# Trypanosoma cruzi C4B63_8g510 – Acyl-ACP thioesterase-like C-terminal domain-containing protein

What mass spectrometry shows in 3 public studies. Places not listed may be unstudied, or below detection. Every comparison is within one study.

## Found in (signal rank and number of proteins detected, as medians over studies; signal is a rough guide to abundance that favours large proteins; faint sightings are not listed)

• trypomastigotes | #390 of 2300 (1 study)
• cultured cells | #530 of 3200 (1 study)
• cultured cells (Trypanosoma cruzi with Rattus norvegicus) | #750 of 3100 (1 study)

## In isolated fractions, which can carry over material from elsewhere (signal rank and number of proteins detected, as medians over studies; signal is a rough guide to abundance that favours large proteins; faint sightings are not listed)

• cultured cells, soluble fraction | #470 of 2000 (1 study)